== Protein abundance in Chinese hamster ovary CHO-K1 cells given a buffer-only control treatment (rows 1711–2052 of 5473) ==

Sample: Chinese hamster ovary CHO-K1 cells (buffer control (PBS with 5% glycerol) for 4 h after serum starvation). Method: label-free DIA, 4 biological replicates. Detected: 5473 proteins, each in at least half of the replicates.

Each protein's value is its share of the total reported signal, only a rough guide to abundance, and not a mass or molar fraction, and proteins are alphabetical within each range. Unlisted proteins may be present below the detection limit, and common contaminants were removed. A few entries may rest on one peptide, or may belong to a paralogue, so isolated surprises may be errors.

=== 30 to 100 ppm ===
Acyl-CoA thioesterase 9 (Acot9)
Actinin alpha 3 (Actn3)
Acireductone dioxygenase (Adi1)
AP-3 complex subunit beta (Ap3b1)
Acylamino-acid-releasing enzyme (Apeh)
ADP-ribosylation factor GTPase-activating protein 2 (Arfgap2)
Arginyl-tRNA--protein transferase 1 (Ate1)
Calcium-transporting ATPase (Atp2b4)
V-type proton ATPase subunit F (Atp6v1f)
ATP synthase protein 8 (ATP8)
BRCA2 and CDKN1A-interacting protein (Bccip)
BolA family member 2 (Bola2b)
Calcium activated nucleotidase 1 (Cant1)
Coiled-coil and C2 domain containing 1B (Cc2d1b)
Coiled-coil domain containing 124 (Ccdc124)
Cyclin-dependent kinase 7 (Cdk7)
Centrosomal protein 97 (Cep97)
Chromodomain-helicase-DNA-binding protein 8 (Chd8)
Cysteine and histidine-rich domain-containing protein 1 (Chordc1)
Citron Rho-interacting kinase (Cit)
Coactosin like F-actin binding protein 1 (Cotl1)
Cellular repressor of E1A-stimulated genes 1 (Creg1)
Tyrosine-protein kinase (Csk)
Cleavage stimulation factor 50 kDa subunit (Cstf1)
Cullin-1 (Cul1)
Spliceosome-associated protein CWC27 homolog (Cwc27)
L-xylulose reductase (Dcxr)
DDHD domain containing 2 (Ddhd2)
ATP-dependent RNA helicase (Ddx24)
RNA helicase (Ddx49)
RNA helicase (Ddx56)
Deoxynucleotidyltransferase terminal-interacting protein 2 (Dnttip2)
Ecdysoneless cell cycle regulator (Ecd)
Evolutionarily conserved signaling intermediate in Toll pathway, mitochondrial (Ecsit)
Probable RNA-binding protein EIF1AD (Eif1ad)
Elongator complex protein 5 (Elp5)
ER membrane protein complex subunit 3 (Emc3)
Echinoderm microtubule-associated protein-like 3 (Eml3)
receptor protein-tyrosine kinase (Epha2)
Aminopeptidase (Erap1)
DNA excision repair protein ERCC-6-like (Ercc6l)
Four and a half LIM domains 3 (Fhl3)
FUN14 domain-containing protein 2 (Fundc2)
Aldose 1-epimerase (Galm)
GID complex subunit 8 (Gid8)
Gap junction protein (Gja1)
Growth factor receptor-bound protein 2 (Grb2)
G protein-coupled receptor kinase (Grk2)
RNA-binding protein PNO1 (H671_1g1784)
Sorting nexin-7 (H671_1g2680)
Sialidase-1 (H671_1g2776)
Proteasome subunit beta (H671_1g3226)
THO complex 3 (H671_3g9181)
Protein Hikeshi (Hikeshi)
HIRA-interacting protein 3 (Hirip3)
Hydroxymethylglutaryl-CoA synthase (Hmgcs2)
Tropomodulin-2 (I79_000122)
RWD domain-containing protein 4 (I79_000711)
U2-associated protein SR140 (I79_000765)
Zinc finger protein 830 (I79_001079)
2',5'-phosphodiesterase 12 (I79_001449)
Protein kinase C delta type (I79_001470)
Mammalian ependymin-related protein 1 (I79_001595)
Glycerol-3-phosphate dehydrogenase (I79_001612)
Protein flightless-1-like (I79_001717)
Protein transport protein Sec61 subunit alpha isoform 2 (I79_001791)
FAS-associated factor 1 (I79_001884)
GrpE protein homolog (I79_002045)
Cytosolic Fe-S cluster assembly factor NUBP1 (I79_002128)
Peptidyl-prolyl cis-trans isomerase (I79_002153)
Cytochrome b-c1 complex subunit Rieske, mitochondrial (I79_002252)
GDP-mannose 4,6-dehydratase (I79_002258)
Translocation protein SEC63-like (I79_002493)
Proline-, glutamic acid- and leucine-rich protein 1 (I79_002787)
Cytoskeleton-associated protein 5 (I79_002875)
Kinesin-like protein (I79_002982)
Cytochrome P450 20A1 (I79_003012)
Anaphase-promoting complex subunit 1 (I79_003456)
Palmitoyl-protein thioesterase ABHD10, mitochondrial (I79_003518)
Reticulocalbin-2 (I79_003587)
Beta-2-microglobulin (I79_003745)
Calpain-3 (I79_003794)
Protein SET (I79_003949)
Serine/threonine-protein phosphatase (I79_004269)
AF4/FMR2 family member 4 (I79_004330)
Ubiquitin-conjugating enzyme E2 B (I79_004340)
U6 snRNA-associated Sm-like protein LSm7 (I79_004404)
Sorting nexin-10 (I79_004409)
MAGUK p55 subfamily member 6 (I79_004425)
CLIP-associating protein 2 (I79_004455)
Beta-galactosidase (I79_004461)
BolA-like protein 1 (I79_004546)
Palladin (I79_004732)
RNA-binding protein 10 (I79_004977)
DDRGK domain-containing protein 1 (I79_005032)
Cartilage intermediate layer protein 2 (I79_005065)
Epidermal growth factor receptor substrate 15-like 1 (I79_005175)
AP-1 complex subunit mu-1 (I79_005177)
Sec1 family domain-containing protein 1 (I79_005199)
Transcription factor A, mitochondrial (I79_005225)
WW domain-binding protein 11 (I79_005254)
Ras-related protein Rab-21 (I79_005264)
Heat shock 70 kDa protein 13 (I79_005283)
Vacuolar protein sorting-associated protein 13C (I79_005376)
DNA mismatch repair protein (I79_005639)
Four and a half LIM domains protein 1 (I79_005974)
Centrosomal protein of 170 kDa (I79_005983)
Protein LTV1 homolog (I79_006093)
Glia maturation factor (I79_006250)
Pre-rRNA-processing protein TSR2 homolog (I79_006422)
Nicastrin (I79_006475)
Peroxisomal biogenesis factor 19 (I79_006477)
RNA-binding protein 5 (I79_006633)
Nck-associated protein 1 (I79_006673)
Mothers against decapentaplegic homolog (I79_006747)
GDP-fucose protein O-fucosyltransferase 2 (I79_006839)
Autoimmune regulator (I79_006854)
WD repeat-containing protein 3 (I79_006877)
Ubiquitin carboxyl-terminal hydrolase (I79_007088)
UPF0474 protein C5orf41-like (I79_007131)
tRNA (guanine(26)-N(2))-dimethyltransferase (I79_007152)
TBC1 domain family member 5 (I79_007217)
deoxyribose-phosphate aldolase (I79_007226)
Procollagen-lysine,2-oxoglutarate 5-dioxygenase 3 (I79_007293)
Putative E3 ubiquitin-protein ligase HERC4 (I79_007353)
Golgin subfamily B member 1 (I79_007444)
Ubiquinol-cytochrome c reductase complex chaperone CBP3-like (I79_007512)
cysteine desulfurase (I79_007522)
NudC domain-containing protein 1 (I79_007556)
C-jun-amino-terminal kinase-interacting protein 4 (I79_007764)
non-specific serine/threonine protein kinase (I79_007850)
Calcium-binding mitochondrial carrier protein Aralar2 (I79_007859)
Transducin beta-like protein 3 (I79_007957)
Putative tumor suppressor protein MN1 (I79_008123)
Scaffold attachment factor B2 (I79_008199)
Nuclear factor 1 (I79_008352)
Trans-2,3-enoyl-CoA reductase (I79_008395)
LisH domain and HEAT repeat-containing protein KIAA1468 (I79_008425)
Tetratricopeptide repeat protein 1 (I79_008740)
Dolichol-phosphate mannosyltransferase subunit 1 (I79_009096)
RING finger protein 126 (I79_009195)
DAZ-associated protein 1 (I79_009232)
Proteasome activator complex subunit 4 (I79_009372)
Clathrin interactor 1 (I79_009453)
Citrate synthase, mitochondrial (I79_009564)
Large ribosomal subunit protein uL6 (I79_009750)
Cation-independent mannose-6-phosphate receptor (I79_009791)
Pre-mRNA-processing factor 6 (I79_009902)
Transcription elongation regulator 1 (I79_010041)
5'-AMP-activated protein kinase catalytic subunit alpha-1 (I79_010068)
COP9 signalosome complex subunit 3 (I79_010149)
Integrin alpha-V (I79_010178)
Zinc finger CCCH domain-containing protein 15 (I79_010179)
Signal recognition particle 14 kDa protein (I79_010204)
Histone deacetylase (I79_010219)
peptidylprolyl isomerase (I79_010268)
acetyl-CoA carboxylase (I79_010352)
Cyclin-dependent kinases regulatory subunit (I79_010377)
Basement membrane-specific heparan sulfate proteoglycan core protein (I79_010495)
Ubiquitin-conjugating enzyme E2 Z (I79_010881)
Nuclear pore complex protein Nup155 (I79_010957)
5'-nucleotidase domain-containing protein 1 (I79_010972)
Peptidyl-prolyl cis-trans isomerase (I79_011130)
Ankycorbin (I79_011173)
ESF1-like (I79_011386)
Mps one binder kinase activator-like 3 (I79_011397)
Bromodomain containing 4 (I79_011810)
Synaptobrevin-like YKT6 (I79_011858)
proton-translocating NAD(P)(+) transhydrogenase (I79_012106)
Coiled-coil domain-containing protein 22 (I79_012249)
Coiled-coil domain-containing protein 25 (I79_012329)
uridine/cytidine kinase (I79_012753)
ELMO domain-containing protein 3 (I79_012884)
V-type proton ATPase subunit E 1 (I79_012984)
3-ketoacyl-CoA thiolase B, peroxisomal (I79_013210)
non-specific serine/threonine protein kinase (I79_013374)
Solute carrier family 12 member 1 (I79_013558)
Differentially expressed in FDCP 6 (I79_013619)
RNA 3'-terminal phosphate cyclase-like protein (I79_013647)
Ras-related protein R-Ras2 (I79_013779)
Protein TFG (I79_013796)
mRNA cap guanine-N(7) methyltransferase (I79_013899)
Host cell factor (I79_013957)
Acyl-CoA-binding domain-containing protein 5 (I79_014051)
Active breakpoint cluster region-related protein (I79_014198)
Transmembrane emp24 domain-containing protein 7 (I79_014256)
mitogen-activated protein kinase (I79_014299)
Acyl-coenzyme A oxidase (I79_014341)
Succinate dehydrogenase cytochrome b560 subunit, mitochondrial (I79_014393)
Uncharacterized protein KIAA0090 (I79_014423)
Cyclic AMP-responsive element-binding protein 1 (I79_014474)
A-kinase anchor protein 2 (I79_014530)
Proteasome activator complex subunit 1 (I79_014541)
Proteasome activator complex subunit 1 (I79_014542)
Uracil phosphoribosyltransferase (I79_014562)
Peptidyl-prolyl cis-trans isomerase (I79_014621)
Striatin (I79_014730)
G-protein coupled receptor 143 (I79_015248)
Ubiquitin carboxyl-terminal hydrolase 47 (I79_015303)
Cleavage and polyadenylation specificity factor subunit 1 (I79_015349)
Poly(U)-binding-splicing factor PUF60 (I79_015379)
La-related protein 4 (I79_015596)
NFU1 iron-sulfur cluster scaffold homolog, mitochondrial (I79_015748)
Golgi-specific brefeldin A-resistance guanine nucleotide exchange factor 1 (I79_015874)
Nuclear factor NF-kappa-B p100 subunit (I79_015875)
Brain-specific angiogenesis inhibitor 1-associated protein 2-like protein 1 (I79_016013)
Serine palmitoyltransferase 1 (I79_016049)
Mitochondrial import inner membrane translocase subunit (I79_016102)
Cullin-4B (I79_016255)
Serine/threonine-protein phosphatase 4 regulatory subunit 1 (I79_016328)
RNA helicase (I79_016476)
Golgin subfamily A member 2 (I79_016484)
Trans-1,2-dihydrobenzene-1,2-diol dehydrogenase (I79_016641)
RNA-binding protein NOB1 (I79_016688)
Bifunctional lysine-specific demethylase and histidyl-hydroxylase (I79_016901)
Epoxide hydrolase 1 (I79_017017)
Sulfatase-modifying factor 2 (I79_017657)
UPF0468 protein C16orf80-like (I79_017766)
CCR4-NOT transcription complex subunit 1 (I79_017774)
Golgi apparatus protein 1 (I79_017870)
protein kinase C (I79_018232)
Transcription initiation factor IIB (I79_018233)
Ribonuclease T2 (I79_018311)
ADP-ribosylation factor-binding protein GGA1 (I79_018536)
Protein canopy-like 4 (I79_018700)
Amino acid transporter (I79_018852)
Guanine nucleotide-binding protein G(I)/G(S)/G(T) subunit beta-2 (I79_018980)
Mitochondrial-processing peptidase subunit alpha (I79_019273)
Extended synaptotagmin-2 (I79_019435)
Pre-mRNA 3'-end-processing factor FIP1 (I79_019581)
Myosin-XVIIIa (I79_019614)
Sorting nexin-6 (I79_019890)
RNA binding protein fox-1 homolog (I79_019957)
Protein DDI1-like 2 (I79_020092)
Neudesin (I79_020139)
Ribosomal RNA processing protein 1-like B (I79_020184)
Guanine nucleotide-binding protein G(Q) subunit alpha (I79_020584)
Mortality factor 4-like protein 2 (I79_020638)
ubiquitinyl hydrolase 1 (I79_020860)
Protein furry-like-like (I79_020946)
Dynamin-1 (I79_021012)
protein-serine/threonine phosphatase (I79_021058)
Acetyl-CoA carboxylase 1 (I79_021198)
Transmembrane protein 65 (I79_021288)
RNA helicase (I79_021856)
Elongation factor Tu GTP-binding domain-containing protein 1 (I79_022120)
Angio-associated migratory cell protein (I79_022151)
Peptidyl-prolyl cis-trans isomerase (I79_022278)
UDP-N-acetylglucosamine--peptide N-acetylglucosaminyltransferase 110 kDa subunit (I79_022343)
Sulfurtransferase (I79_023361)
Secretory carrier-associated membrane protein (I79_023583)
Centromere-associated protein E (I79_023638)
Adaptin ear-binding coat-associated protein 2 (I79_024041)
Transforming growth factor beta-1-induced transcript 1 protein (I79_024113)
Arpin (I79_024140)
PITSLRE serine/threonine-protein kinase CDC2L1 (I79_024191)
PITSLRE serine/threonine-protein kinase CDC2L1 (I79_024193)
RNA 3'-terminal phosphate cyclase (I79_024232)
Protein Noxp20 (I79_024514)
RNA polymerase II-associated protein 3 (I79_024870)
Sphingomyelin phosphodiesterase (I79_025113)
proton-translocating NAD(P)(+) transhydrogenase (I79_025589)
Pre-mRNA-processing-splicing factor 8 (I79_025983)
Pre-mRNA-processing-splicing factor 8 (I79_026056)
Isopentenyl-diphosphate Delta-isomerase 1 (Idi1)
Insulin-like growth factor-binding protein 4 (Igfbp4)
IKBKB interacting protein (Ikbip)
Integrin alpha-3 (Itga3)
Laminin subunit alpha-5 (Lama5)
Ragulator complex protein LAMTOR4 (Lamtor4)
PEST proteolytic signal-containing nuclear protein (LOC100764225)
CCZ1 vacuolar protein trafficking and biogenesis associated (LOC100769148)
U6 snRNA-associated Sm-like protein LSm1 (Lsm1)
Major facilitator superfamily domain containing 10 (Mfsd10)
Mixed lineage kinase domain-like (Mlkl)
Large ribosomal subunit protein uL23m (Mrpl23)
28S ribosomal protein S22, mitochondrial (Mrps22)
NADH dehydrogenase [ubiquinone] 1 alpha subcomplex subunit 2 (Ndufa2)
Protein arginine methyltransferase NDUFAF7 (Ndufaf7)
Niban apoptosis regulator 1 (Niban1)
Nitric oxide synthase-interacting protein (Nosip)
N-terminal Xaa-Pro-Lys N-methyltransferase 1 (Ntmt1)
NudC domain containing 3 (Nudcd3)
Mitochondrial inner membrane protein OXA1L (Oxa1l)
Polyadenylate-binding protein-interacting protein 1 (Paip1)
PAK1 interacting protein 1 (Pak1ip1)
Poly [ADP-ribose] polymerase (Parp3)
Pyruvate carboxylase (Pc)
Peflin (Pef1)
Phospholipase A2 (Pla2g4a)
Serine/threonine-protein kinase PLK (Plk1)
DNA polymerase delta subunit 2 (Pold2)
DNA-directed RNA polymerases I, II, and III subunit RPABC3 (Polr2h)
Peptidyl-prolyl cis-trans isomerase E (Ppie)
Peptidyl-prolyl cis-trans isomerase (Ppif)
Protein phosphatase 1F (Ppm1f)
Pre-mRNA-splicing factor 38A (Prpf38a)
Exopolyphosphatase PRUNE1 isoform X1 (Prune1)
NEFA-interacting nuclear protein NIP30 (Psme3ip1)
Tyrosine-protein phosphatase non-receptor type 23 (Ptpn23)
Pumilio RNA-binding family member 2 (Pum2)
Pseudouridine synthase 1 (Pus1)
Ras-related protein Rab (Rab32)
Ras-related protein Rab-4 (Rab4a)
Geranylgeranyl transferase type-2 subunit alpha (Rabggta)
small monomeric GTPase (Rap1b)
Probable RNA-binding protein 19 (Rbm19)
Ras homolog family member G (Rhog)
E3 ubiquitin protein ligase (Rnf20)
Large ribosomal subunit protein eL43 (Rpl37a)
Ras-related GTP-binding protein (Rragb)
Probable ribosome biogenesis protein RLP24 (Rsl24d1)
SAP30-binding protein (Sap30bp)
Protein sel-1 homolog 1 isoform X1 (Sel1l)
sphinganine-1-phosphate aldolase (Sgpl1)
SHC SH2 domain-binding protein 1 (Shcbp1)
Mitochondrial carnitine/acylcarnitine carrier protein (Slc25a20)
SPRY domain containing 4 (Spryd4)
Tyrosine-protein kinase (Src)
Splicing factor, arginine/serine-rich 12 (Srek1)
Signal recognition particle receptor alpha (Srpra)
Double-stranded RNA-binding protein Staufen homolog 1 isoform X2 (Stau1)
Transcription elongation factor SPT4 (Supt4h1)
Tuftelin-interacting protein 11 (Tfip11)
THO complex 5 (Thoc5)
Fructose-2,6-bisphosphatase TIGAR (Tigar)
Transmembrane emp24 domain-containing protein 4 (Tmed4)
Transmembrane protein 101 (Tmem101)
Transmembrane protein 33 (Tmem33)
Mitochondrial import receptor subunit TOM5 homolog (Tomm5)
TSC22 domain family protein 4 (Tsc22d4)
NEDD8-activating enzyme E1 catalytic subunit (Uba3)
Small subunit processome component 20-like (Utp20)
VMA21 vacuolar H+-ATPase homolog (S. cerevisiae) (Vma21)
Pantetheinase (Vnn1)
WD repeat domain 5 (Wdr5)
WD repeat domain 74 (Wdr74)
WD repeat domain 81 (Wdr81)
YTH domain-containing family protein (Ythdf1)
Protein archease (Zbtb8os)
Zinc finger CCCH type, antiviral 1 (Zc3hav1)
Zinc finger protein 593 (Znf593)